FSHD region gene 1 (FRG1) in Chlorocebus sabaeus

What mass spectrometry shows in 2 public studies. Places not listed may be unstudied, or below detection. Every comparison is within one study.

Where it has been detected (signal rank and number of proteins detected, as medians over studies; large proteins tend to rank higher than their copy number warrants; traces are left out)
- COS-7 cells  #2300 of 7900 (1 study)
- Vero E6 cells  #2200 of 6100 (1 study)
- Vero E6 cells (Chlorocebus sabaeus with Severe acute respiratory syndrome coronavirus 2)  #2600 of 6100 (1 study)